**THFS (Formate--tetrahydrofolate ligase), Arabidopsis thaliana**

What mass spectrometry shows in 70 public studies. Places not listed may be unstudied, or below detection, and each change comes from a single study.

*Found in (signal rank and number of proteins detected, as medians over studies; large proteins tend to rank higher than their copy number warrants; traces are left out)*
* cell suspension culture; rank 110 of 4800 (1 study)
* leaf epidermis; rank 150 of 3700 (1 study)
* leaf epidermis (Arabidopsis thaliana with Fusarium graminearum); rank 180 of 3600 (1 study)
* root; rank 420 of 4800 (7 studies, 210 to 1100)
* whole plant; rank 420 of 4600 (5 studies, 180 to 2800)
* shoot; rank 420 of 4100 (6 studies, 190 to 1200)
* seedling; rank 500 of 3900 (20 studies, middle half 430 to 720)
* leaf; rank 440 of 2100 (17 studies, middle half 260 to 490)
* cultured cells; rank 590 of 3500 (3 studies, 130 to 700)
* rosette; rank 540 of 2500 (5 studies, 430 to 1000)
* seedling (Arabidopsis thaliana with Actinacidiphila cocklensis); rank 610 of 2400 (1 study)
* seedling (Arabidopsis thaliana with Actinacidiphila bryophytorum); rank 650 of 2400 (1 study)
* mature pollen; rank 1100 of 3700 (1 study)
* seed; rank 1300 of 4600 (2 studies, 800 to 1700)
* dry seed; rank 1200 of 2800 (1 study)

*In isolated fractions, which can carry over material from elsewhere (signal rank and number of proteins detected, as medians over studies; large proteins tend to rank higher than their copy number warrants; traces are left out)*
* cotyledon, soluble fraction; rank 110 of 1800 (1 study)
* leaf, apoplastic fluid; rank 160 of 1300 (1 study)
* cell suspension culture, soluble fraction; rank 420 of 6000 (1 study)
* hypocotyl, cytosol; rank 320 of 2900 (1 study)
* leaf, membranes; rank 360 of 2600 (1 study)
* leaf, ammonium sulfate fraction; rank 260 of 1300 (1 study)
* seed, polysomes; rank 1200 of 5300 (1 study)
* seed, monosomes; rank 1600 of 6300 (1 study)

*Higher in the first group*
* hypk-1 mutant vs wild type — leaves of Arabidopsis thaliana plants — 1.6× (n=3)
* hypk-3 mutant vs wild type — leaves of Arabidopsis thaliana plants — 1.6× (n=3)
* bpg2 mutant with heterozygous uS10c deletion vs wild type — 3-day-old Arabidopsis thaliana seedlings — 1.6× (n=3)

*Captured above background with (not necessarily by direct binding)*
* YFP-RH3 pull-down vs untransformed control, Pst DC3000 (HopZ1a) inoculated — anti-GFP pull-downs from leaves of adult Arabidopsis thaliana plants inoculated with Pseudomonas syringae pv. tomato DC3000 (HopZ1a) — 3.5× (n=3)
* SWP73A-YFP pull-down vs YFP-only control — anti-GFP pull-downs from three-week-old Arabidopsis thaliana plants — 5.1× (n=6)
* SWP73B-YFP pull-down vs YFP-only control — anti-GFP pull-downs from three-week-old Arabidopsis thaliana plants — 4.6× (n=6)
* SWI3D-YFP pull-down vs YFP-only control — anti-GFP pull-downs from three-week-old Arabidopsis thaliana plants — 2.4× (n=3)
* AtMC3-GFP pull-down vs wild-type (no GFP) pull-down, both after water withdrawal for 5 days — anti-GFP pull-downs from 3-week-old Arabidopsis thaliana plants — 6.1× (n=4)

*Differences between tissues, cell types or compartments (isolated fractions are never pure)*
* purified trichomes vs trichome-depleted leaf — Arabidopsis thaliana — 5.6× lower (n=4)